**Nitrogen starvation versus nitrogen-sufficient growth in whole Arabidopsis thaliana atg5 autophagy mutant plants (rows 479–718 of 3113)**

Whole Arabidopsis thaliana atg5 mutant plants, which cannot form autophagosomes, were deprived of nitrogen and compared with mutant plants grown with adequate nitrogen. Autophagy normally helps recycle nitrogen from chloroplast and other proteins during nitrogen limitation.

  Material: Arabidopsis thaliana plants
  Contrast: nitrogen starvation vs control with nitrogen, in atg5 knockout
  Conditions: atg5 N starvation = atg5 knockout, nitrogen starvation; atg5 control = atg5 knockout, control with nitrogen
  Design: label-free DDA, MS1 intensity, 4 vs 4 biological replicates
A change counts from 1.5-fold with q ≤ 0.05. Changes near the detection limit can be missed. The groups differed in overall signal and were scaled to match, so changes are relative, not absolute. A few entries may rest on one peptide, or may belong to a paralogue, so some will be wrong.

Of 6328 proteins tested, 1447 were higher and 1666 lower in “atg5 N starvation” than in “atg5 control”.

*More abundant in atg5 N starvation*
  CBC2 (Serine/threonine-protein kinase 52) [6x, 4/4 agree]
  GCS2 (Alpha-glucosidase 2) [5.9x, 4/4 agree]
  PDC1 (Pyruvate decarboxylase 1) [5.9x, 4/4 agree]
  At1g43910 (AAA-ATPase At1g43910) [5.9x, 4/4 agree]
  RDL5 (Probable cysteine protease RDL5) [5.8x, 4/4 agree]
  PER8 (Peroxidase 8) [5.8x, 4/4 agree]
  KIC (Calcium-binding protein KIC) [5.8x, 4/4 agree]
  TAF15B (Transcription initiation factor TFIID subunit 15b) [5.7x, 4/4 agree]
  ANNAT7 (Annexin D7) [5.7x, 4/4 agree]
  PRR1 (Pinoresinol reductase 1) [5.7x, 4/4 agree]
  PER47 (Peroxidase 47) [5.6x, 4/4 agree]
  At4g34480 (Glucan endo-1,3-beta-glucosidase 7) [5.6x, 4/4 agree]
  FLA11 (Fasciclin-like arabinogalactan protein 11) [5.6x, 4/4 agree]
  SIP2-1 (Probable aquaporin SIP2-1) [5.5x, 4/4 agree]
  UGT75C1 (UDP-glycosyltransferase 75C1) [5.5x, 4/4 agree]
  SKS1 (Monocopper oxidase-like protein SKS1) [5.5x, 4/4 agree]
  UPL4 (E3 ubiquitin-protein ligase UPL4) [5.5x, 4/4 agree]
  At5g19140 ((thale cress) hypothetical protein) [5.4x, 4/4 agree]
  WAT1 (Protein WALLS ARE THIN 1) [5.4x, 4/4 agree]
  CHS (Chalcone synthase) [5.4x, 4/4 agree]
  MSRB3 (Peptide methionine sulfoxide reductase B3) [5.3x, 4/4 agree]
  At2g18690 (Transmembrane protein) [5.3x, 4/4 agree]
  At5g66910 (Probable disease resistance protein At5g66910) [5.3x, 4/4 agree]
  LTPG5 (Non-specific lipid transfer protein GPI-anchored 5) [5.3x, 4/4 agree]
  URE (Urease) [5.2x, 4/4 agree]
  At3g26460 (Major latex protein-like) [5.2x, 4/4 agree]
  AT3G25830.1 (terpene synthase-like sequence-1,8-cineole) [5.1x, 4/4 agree]
  At1g15230 (Uncharacterized protein) [5.1x, 4/4 agree]
  At5g64500 (Probable sphingolipid transporter spinster homolog 2) [5.1x, 4/4 agree]
  SCPL11 (Serine carboxypeptidase-like 11) [5.1x, 4/4 agree]
  AT5G35690.1 (Wss1/SPRTN type repair protease B) [5.1x, 4/4 agree]
  FER1 (Ferritin-1, chloroplastic) [5.1x, 4/4 agree]
  AAA1 (Katanin p60 ATPase-containing subunit A1) [5x, 4/4 agree]
  MPK8 (Mitogen-activated protein kinase 8) [5x, 4/4 agree]
  At4g15390 (HSR201 like protein) [5x, 4/4 agree]
  At5g48380 (Probably inactive leucine-rich repeat receptor-like protein kinase At5g48380) [5x, 3/3 agree]
  MSRB9 (Peptide methionine sulfoxide reductase B9) [4.9x, 4/4 agree]
  At1g30700 (Berberine bridge enzyme-like 8) [4.9x, 4/4 agree]
  KOC1 (Protein KINASE OF THE OUTER CHLOROPLAST MEMBRANE 1) [4.9x, 4/4 agree]
  PAL4 (Phenylalanine ammonia-lyase 4) [4.9x, 4/4 agree]
  APL3 (Glucose-1-phosphate adenylyltransferase large subunit 3, chloroplastic) [4.8x, 4/4 agree]
  At1g03900 (Uncharacterized protein At1g03900) [4.8x, 4/4 agree]
  JAL9 (Jacalin-related lectin 9) [4.8x, 4/4 agree]
  PTI12 (PTI1-like tyrosine-protein kinase 2) [4.8x, 4/4 agree]
  GLN1-1 (Glutamine synthetase cytosolic isozyme 1-1) [4.8x, 4/4 agree]
  UGT87A2 (UDP-glycosyltransferase 87A2) [4.8x, 4/4 agree]
  AT5G54870.1 [4.7x, 4/4 agree]
  VPS34 (Phosphatidylinositol 3-kinase VPS34) [4.7x, 4/4 agree]
  FTSH10 (ATP-dependent zinc metalloprotease FTSH 10, mitochondrial) [4.7x, 4/4 agree]
  LAC3 (Laccase-3) [4.7x, 4/4 agree]
  MRN1 (Marneral synthase) [4.7x, 4/4 agree]
  ATG8H (Autophagy-related protein 8h) [4.7x, 4/4 agree]
  At1g06640 (1-aminocyclopropane-1-carboxylate oxidase homolog 2) [4.7x, 4/4 agree]
  PER51 (Peroxidase 51) [4.7x, 4/4 agree]
  NDB2 (External alternative NAD(P)H-ubiquinone oxidoreductase B2, mitochondrial) [4.6x, 4/4 agree]
  SMT3 (24-methylenesterol C-methyltransferase 3) [4.6x, 4/4 agree]
  KTI1 (Kunitz trypsin inhibitor 1) [4.6x, 4/4 agree]
  NSP5 (Thiohydroximate-O-sulfate sulfur/sulfate-lyase (nitrile-forming) NSP5) [4.6x, 4/4 agree]
  PES1 (Phytyl ester synthase 1, chloroplastic) [4.6x, 4/4 agree]
  CERK1 (Chitin elicitor receptor kinase 1) [4.6x, 4/4 agree]
  PER42 (Peroxidase 42) [4.6x, 4/4 agree]
  PAGR (Protein PECTIC ARABINOGALACTAN SYNTHESIS-RELATED) [4.6x, 4/4 agree]
  BGLU22 (Beta-glucosidase 22) [4.6x, 4/4 agree]
  At2g41380 ((thale cress) hypothetical protein) [4.6x, 4/4 agree]
  4CL1 (4-coumarate--CoA ligase 1) [4.5x, 4/4 agree]
  BAK1 (BRASSINOSTEROID INSENSITIVE 1-associated receptor kinase 1) [4.5x, 4/4 agree]
  KIN13B (Kinesin-like protein KIN-13B) [4.5x, 4/4 agree]
  UGT76C4 (UDP-glycosyltransferase 76C4) [4.5x, 4/4 agree]
  UGT89A2 (UDP-glycosyltransferase 89A2) [4.5x, 4/4 agree]
  RABA5D (Ras-related protein RABA5d) [4.4x, 4/4 agree]
  PFK3 (ATP-dependent 6-phosphofructokinase 3) [4.4x, 4/4 agree]
  CDC48D (Cell division control protein 48 homolog D) [4.4x, 4/4 agree]
  At5g19240 (Uncharacterized GPI-anchored protein At5g19240) [4.4x, 4/4 agree]
  ENSEMBL:ENSBTAP00000034412 ((Bos taurus) similar to C4b-binding protein alpha chain) [4.4x, 4/4 agree]
  PRP31 (U4/U6 small nuclear ribonucleoprotein Prp31 homolog) [4.4x, 4/4 agree]
  CLAMT (Carlactonoate CLA methyltransferase) [4.4x, 4/4 agree]
  TFIIA-S (Transcription initiation factor IIA subunit 2) [4.4x, 4/4 agree]
  TET8 (Tetraspanin-8) [4.3x, 4/4 agree]
  CATHB2 (Cathepsin B-like protease 2) [4.3x, 4/4 agree]
  THIM (Hydroxyethylthiazole kinase) [4.3x, 4/4 agree]
  UGT75B2 (UDP-glycosyltransferase 75B2) [4.3x, 4/4 agree]
  At4g37310 (cytochrome P450, family 81, subfamily H, polypeptide 1) [4.3x, 4/4 agree]
  FAD-OXR (Berberine bridge enzyme-like 22) [4.3x, 4/4 agree]
  At5g49215 (Polygalacturonase Clade F 16) [4.3x, 4/4 agree]
  RHIP1 (RGS1-HXK1-interacting protein 1) [4.3x, 4/4 agree]
  At5g58800 (Probable NAD(P)H dehydrogenase (quinone) FQR1-like 3) [4.3x, 4/4 agree]
  PCR2 (Protein PLANT CADMIUM RESISTANCE 2) [4.3x, 4/4 agree]
  At3g23540 (Serine aminopeptidase S33 domain-containing protein) [4.2x, 4/4 agree]
  HIR2 (Hypersensitive-induced response protein 2) [4.2x, 4/4 agree]
  At1g61730 (Probable transcription factor At1g61730) [4.2x, 4/4 agree]
  At4g36210 (Transmembrane/coiled-coil protein (DUF726)) [4.2x, 4/4 agree]
  LOG2 (Probable E3 ubiquitin-protein ligase LOG2) [4.2x, 4/4 agree]
  At4g19720 (Glycosyl hydrolase family protein with chitinase insertion domain) [4.2x, 4/4 agree]
  At3g50300 (HXXXD-type acyl-transferase family protein) [4.2x, 4/4 agree]
  At1g08050 (T6D22.13) [4.2x, 4/4 agree]
  BET11 (Bet1-like SNARE 1-1) [4.2x, 4/4 agree]
  RPS26A (Small ribosomal subunit protein eS26y) [4.2x, 4/4 agree]
  At5g19050 (Uncharacterized protein) [4.1x, 4/4 agree]
  GA2 (Ent-kaur-16-ene synthase, chloroplastic) [4.1x, 4/4 agree]
  At1g15410 (Uncharacterized protein At1g15410) [4.1x, 4/4 agree]
  PEX4 (Protein PEROXIN-4) [4.1x, 4/4 agree]
  ChlADR2 (NADPH-dependent aldehyde reductase 2, chloroplastic) [4.1x, 4/4 agree]
  APA3 (Aspartic proteinase A3) [4.1x, 4/4 agree]
  SAL4 (Probable 3'(2'),5'-bisphosphate nucleotidase 4) [4.1x, 4/4 agree]
  FAMT (Farnesoic acid carboxyl-O-methyltransferase) [4.1x, 4/4 agree]

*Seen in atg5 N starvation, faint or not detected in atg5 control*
  LUL2 (Probable E3 ubiquitin-protein ligase LUL2) [4/4 replicates]
  RABA2B (Ras-related protein RABA2b) [4/4 replicates]
  DRP4C (Dynamin-related protein 4C) [4/4 replicates]
  At3g49725 (GTP-binding protein At3g49725, chloroplastic) [4/4 replicates]
  At3g01930 (Major facilitator superfamily protein) [4/4 replicates]
  XGD1 (Xylogalacturonan beta-1,3-xylosyltransferase) [4/4 replicates]
  DTX47 (Protein DETOXIFICATION 47, chloroplastic) [4/4 replicates]
  At2g19710 (Uncharacterized protein At2g19710) [4/4 replicates]
  At5g43450 (1-aminocyclopropane-1-carboxylate oxidase homolog 10) [4/4 replicates]
  At4g33550 (At4g33550) [4/4 replicates]
  LECRK31 (Probable inactive L-type lectin-domain containing receptor kinase III.1) [4/4 replicates]
  PHO1;H3 (Phosphate transporter PHO1 homolog 3) [4/4 replicates]
  At3g28050 (WAT1-related protein At3g28050) [4/4 replicates]
  WAKL18 (Wall-associated receptor kinase-like 18) [4/4 replicates]

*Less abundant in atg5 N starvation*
  At1g62780 (Dimethylallyl, adenosine tRNA methylthiotransferase) [12x, 4/4 agree]
  CDSP32 (Thioredoxin-like protein CDSP32, chloroplastic) [12x, 4/4 agree]
  APUM24 (Pumilio homolog 24) [11x, 3/3 agree]
  ACA4 (Calcium-transporting ATPase 4, plasma membrane-type) [11x, 4/4 agree]
  DXS (1-deoxy-D-xylulose-5-phosphate synthase, chloroplastic) [11x, 4/4 agree]
  NEET (CDGSH iron-sulfur domain-containing protein NEET) [11x, 4/4 agree]
  At5g52960 ((thale cress) hypothetical protein) [11x, 4/4 agree]
  PER31 (Peroxidase 31) [11x, 4/4 agree]
  CS26 (S-sulfo-L-cysteine synthase (O-acetyl-L-serine-dependent), chloroplastic) [11x, 4/4 agree]
  AT1G70200.1 (HIGH PHOTOSYNTHETIC EFFICIENCY 1) [11x, 4/4 agree]
  CAR11 (Protein C2-DOMAIN ABA-RELATED 11) [11x, 3/3 agree]
  At1g73650 (Steroid 5-alpha reductase C-terminal domain-containing protein) [11x, 4/4 agree]
  At5g07030 (Peptidase A1 domain-containing protein) [11x, 4/4 agree]
  At1g21480 (Exostosin family protein) [11x, 3/3 agree]
  PTAC12 (Protein PLASTID TRANSCRIPTIONALLY ACTIVE 12, chloroplastic) [10x, 4/4 agree]
  SVR3 (Putative elongation factor TypA-like SVR3, chloroplastic) [10x, 4/4 agree]
  PER44 (Peroxidase 44) [10x, 4/4 agree]
  XYL1 (Alpha-xylosidase 1) [10x, 4/4 agree]
  PER12 (Peroxidase 12) [10x, 4/4 agree]
  atpI (ATP synthase subunit a, chloroplastic) [10x, 3/3 agree]
  RBCS-3B (Ribulose bisphosphate carboxylase small subunit 3B, chloroplastic) [10x, 4/4 agree]
  BDX (Protein BIIDXI) [10x, 4/4 agree]
  At3g27180 (At3g27180) [10x, 2/2 agree]
  At3g19508 (LYR motif-containing protein At3g19508) [10x, 4/4 agree]
  CWINV1 (Beta-fructofuranosidase, insoluble isoenzyme CWINV1) [10x, 4/4 agree]
  AT3G52500.1 [10x, 4/4 agree]
  At2g03420 (Uncharacterized protein At2g03420) [10x, 3/3 agree]
  At3g10020 (HYPOXIA RESPONSE UNKNOWN PROTEIN 26) [10x, 4/4 agree]
  SKL2 (Probable inactive shikimate kinase like 2, chloroplastic) [10x, 4/4 agree]
  At2g30620 (Histone H1.2) [10x, 4/4 agree]
  ndhH (NAD(P)H-quinone oxidoreductase subunit H, chloroplastic) [10x, 4/4 agree]
  RS41 (Serine/arginine-rich splicing factor RS41) [9.9x, 3/3 agree]
  RH50 (DEAD-box ATP-dependent RNA helicase 50) [9.9x, 4/4 agree]
  At3g22860 (eukaryotic translation initiation factor 3 subunit C2, EUKARYOTIC INITIATION FACTOR 3C-2) [9.8x, 4/4 agree]
  AT3G01740.1 [9.8x, 4/4 agree]
  LTD (Protein LHCP TRANSLOCATION DEFECT) [9.8x, 4/4 agree]
  NHX2 (Sodium/hydrogen exchanger 2) [9.7x, 4/4 agree]
  At3g18390 (embryo defective 1865) [9.6x, 4/4 agree]
  PSA3 (Photosystem I assembly factor PSA3, chloroplastic) [9.6x, 4/4 agree]
  RHON1 (Rho-N domain-containing protein 1, chloroplastic) [9.5x, 4/4 agree]
  AHASS1 (Acetolactate synthase small subunit 1, chloroplastic) [9.5x, 4/4 agree]
  AT5G57860.2 [9.5x, 4/4 agree]
  PCMP-H33 (Pentatricopeptide repeat-containing protein At2g29760, chloroplastic) [9.4x, 4/4 agree]
  BOP1 (Ribosome biogenesis protein BOP1 homolog) [9.4x, 4/4 agree]
  HCF173 (Protein HIGH CHLOROPHYLL FLUORESCENCE PHENOTYPE 173, chloroplastic) [9.4x, 3/3 agree]
  At4g26870 (Aspartate--tRNA ligase 1, cytoplasmic) [9.4x, 4/4 agree]
  CRR6 (Protein CHLORORESPIRATORY REDUCTION 6, chloroplastic) [9.3x, 4/4 agree]
  RECG1 (ATP-dependent DNA helicase homolog RECG1, chloroplastic/mitochondrial) [9.3x, 4/4 agree]
  At1g06690 (Uncharacterized oxidoreductase At1g06690, chloroplastic) [9.2x, 4/4 agree]
  At5g04600 ((thale cress) hypothetical protein) [9.2x, 4/4 agree]
  At4g22380 (H/ACA ribonucleoprotein complex subunit 2) [9.2x, 4/4 agree]
  MORF9 (Multiple organellar RNA editing factor 9, chloroplastic) [9.1x, 4/4 agree]
  TL20.3 (Thylakoid lumenal protein TL20.3, chloroplastic) [9.1x, 4/4 agree]
  XTH4 (Xyloglucan endotransglucosylase/hydrolase protein 4) [9.1x, 4/4 agree]
  SVR1 (Putative ribosomal large subunit pseudouridine synthase SVR1, chloroplastic) [9x, 4/4 agree]
  NADK2 (NAD kinase 2, chloroplastic) [9x, 4/4 agree]
  NIA1 (Nitrate reductase [NADH] 1) [9x, 4/4 agree]
  FIE (Polycomb group protein FERTILIZATION-INDEPENDENT ENDOSPERM) [9x, 4/4 agree]
  rbcL (Ribulose bisphosphate carboxylase large chain) [8.9x, 4/4 agree]
  NOP2A (25S rRNA (cytosine-C(5))-methyltransferase NOP2A) [8.8x, 4/4 agree]
  EXPA3 (Expansin-A3) [8.8x, 4/4 agree]
  RBCS-1A (Ribulose bisphosphate carboxylase small subunit 1A, chloroplastic) [8.7x, 4/4 agree]
  RPL18 (Large ribosomal subunit protein uL18c) [8.7x, 4/4 agree]
  RH39 (DEAD-box ATP-dependent RNA helicase 39) [8.7x, 4/4 agree]
  At1g73110 (Ribulose bisphosphate carboxylase/oxygenase activase, chloroplastic) [8.6x, 4/4 agree]
  AGP30 (Non-classical arabinogalactan protein 30) [8.6x, 3/3 agree]
  RPL7A (Large ribosomal subunit protein uL30z) [8.6x, 4/4 agree]
  HCF101 (Fe-S cluster assembly factor HCF101, chloroplastic) [8.5x, 4/4 agree]
  EMB2247 (Valine--tRNA ligase, chloroplastic/mitochondrial 2) [8.5x, 4/4 agree]
  At3g07300 (Translation initiation factor eIF2B subunit beta) [8.5x, 4/4 agree]
  CYP97A3 (Protein LUTEIN DEFICIENT 5, chloroplastic) [8.5x, 4/4 agree]
  THI1 (Thiamine thiazole synthase, chloroplastic) [8.4x, 4/4 agree]
  GYRA (DNA gyrase subunit A, chloroplastic/mitochondrial) [8.4x, 4/4 agree]
  VOZ2 (Transcription factor VOZ2) [8.3x, 4/4 agree]
  DVR (Divinyl chlorophyllide a 8-vinyl-reductase, chloroplastic) [8.3x, 4/4 agree]
  AT2G29720.1 [8.3x, 4/4 agree]
  EMB2750 (Pentatricopeptide repeat-containing protein At3g06430, chloroplastic) [8.2x, 4/4 agree]
  MSI1 (Histone-binding protein MSI1) [8.2x, 4/4 agree]
  RH7 (DEAD-box ATP-dependent RNA helicase 7) [8.2x, 4/4 agree]
  GRP3S (Glycine-rich protein 3 short isoform) [8.1x, 4/4 agree]
  rps11 (Small ribosomal subunit protein uS11c) [8.1x, 4/4 agree]
  At5g01390 (J domain-containing protein) [8x, 3/3 agree]
  DIR14 (Dirigent protein 14) [8x, 4/4 agree]
  PIP2-3 (Aquaporin PIP2-3) [8x, 4/4 agree]
  At1g71500 (PhotoSystem B protein 33, Light-harvesting-like 8) [8x, 4/4 agree]
  At5g24490 (30S ribosomal protein) [8x, 4/4 agree]
  MFL1 (Protein MITOFERRINLIKE 1, chloroplastic) [7.9x, 4/4 agree]
  CPP1 (Protein CHAPERONE-LIKE PROTEIN OF POR1, chloroplastic) [7.9x, 4/4 agree]
  PRDA1 (Protein PEP-RELATED DEVELOPMENT ARRESTED 1, chloroplastic) [7.9x, 4/4 agree]
  At3g20230 (Ribosomal L18p/L5e family protein) [7.9x, 4/4 agree]
  rpoC1 (DNA-directed RNA polymerase subunit beta') [7.9x, 4/4 agree]
  SCPL35 (Serine carboxypeptidase-like 35) [7.8x, 4/4 agree]
  PER21 (Peroxidase 21) [7.8x, 4/4 agree]
  MORF1 (Multiple organellar RNA editing factor 1, mitochondrial) [7.7x, 4/4 agree]
  At5g04440 ((thale cress) hypothetical protein) [7.7x, 4/4 agree]
  At1g49975 (AT1G49975 protein) [7.7x, 4/4 agree]
  At2g14880 (DM2 domain-containing protein) [7.7x, 4/4 agree]
  CYCT1-5 (Cyclin-T1-5) [7.7x, 4/4 agree]
  PHT2-1 (Inorganic phosphate transporter 2-1, chloroplastic) [7.6x, 4/4 agree]
  PRS3 (Ribose-phosphate pyrophosphokinase 3, chloroplastic) [7.6x, 4/4 agree]
  At1g48570 (RanBP2-type domain-containing protein) [7.5x, 3/3 agree]
  EXL2 (Protein EXORDIUM-like 2) [7.4x, 4/4 agree]
  PAC (Protein PALE CRESS, chloroplastic) [7.3x, 4/4 agree]
  NUG2 (Nuclear/nucleolar GTPase 2) [7.2x, 3/3 agree]
  At5g44380 (Berberine bridge enzyme-like 24) [7.2x, 4/4 agree]

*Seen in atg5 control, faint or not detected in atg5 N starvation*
  At1g73090 (Uncharacterized protein At1g73090) [4/4 replicates]
  NOC3 (Nucleolar complex-associated protein 3) [4/4 replicates]
  OCP3 (Protein OVEREXPRESSOR OF CATIONIC PEROXIDASE 3) [4/4 replicates]
  RH40 (DEAD-box ATP-dependent RNA helicase 40) [4/4 replicates]
  RH10 (DEAD-box ATP-dependent RNA helicase 10) [4/4 replicates]
  At3g11620 (Alpha/beta-Hydrolases superfamily protein) [4/4 replicates]
  POLD1 (DNA polymerase delta catalytic subunit) [4/4 replicates]
  HOS1 (E3 ubiquitin-protein ligase HOS1) [4/4 replicates]
  At2g44510 (Protein BCCIP homolog) [4/4 replicates]
  At2g23940 (Transmembrane protein) [4/4 replicates]
  DCP2 (mRNA-decapping enzyme subunit 2) [4/4 replicates]
  SDN3 (Small RNA degrading nuclease 3) [4/4 replicates]
  NSRA (Nuclear speckle RNA-binding protein A) [4/4 replicates]
  At1g75190 (Uncharacterized protein) [4/4 replicates]
  NERD (Zinc finger CCCH domain-containing protein 19) [4/4 replicates]
  VIP5 (Protein RTF1 homolog) [4/4 replicates]